TG 14:1_16:0_16:1

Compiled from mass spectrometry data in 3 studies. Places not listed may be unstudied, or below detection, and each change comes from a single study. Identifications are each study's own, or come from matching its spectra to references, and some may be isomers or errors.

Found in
- dedifferentiated liposarcoma cells (Homo sapiens); 1 study
- liver (Mus musculus); 1 study
- liver tumor (Mus musculus); 1 study
- mPDAC1 cells (Mus musculus); 1 study
- pancreatic cancer cells (Mus musculus); 1 study